Caenorhabditis elegans MARVEL domain-containing protein (CELE_F17H10.2)

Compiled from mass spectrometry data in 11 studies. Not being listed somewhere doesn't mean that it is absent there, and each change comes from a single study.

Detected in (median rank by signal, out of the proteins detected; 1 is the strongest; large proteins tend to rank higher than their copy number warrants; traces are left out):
• whole organism  no. 1100 of 3800 (5 studies, 430 to 2500)
• adult worm  no. 910 of 1900 (1 study)
• whole body  no. 2700 of 5100 (3 studies, 1700 to 3000)
• whole animal  no. 3400 of 6000 (1 study)

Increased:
• single whole adult Caenorhabditis elegans worms | adult day 10 vs adult day 5 | 1.6x (n=10)
• whole L1 larvae of Caenorhabditis elegans (wild type N2) | UV-B (60 mJ/cm2, 6 h) vs mock treatment | 1.8x (n=5)
• insoluble protein aggregates from Caenorhabditis elegans | day 6 vs day 0, wild type | 1.8x (n=3)
• whole adult C. elegans worms | day 15 vs day 1 of adulthood, wild type | 2.4x (n=4)
• whole adult Caenorhabditis elegans worms fed E. coli HT115 | adult day 12 vs adult day 2, both control RNAi | 2.2x (n=5)

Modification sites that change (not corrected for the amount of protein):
• K204 ubiquitination (diGly remnant on lysine) (Q2XN01): whole day-5 adult Caenorhabditis elegans worms | rpn-6 RNAi vs empty-vector RNAi | 3x lower (n=3)
• K205 ubiquitination (diGly remnant on lysine) (Q2XN01): whole day-5 adult Caenorhabditis elegans worms | rpn-6 RNAi vs empty-vector RNAi | 2.2x lower (n=3)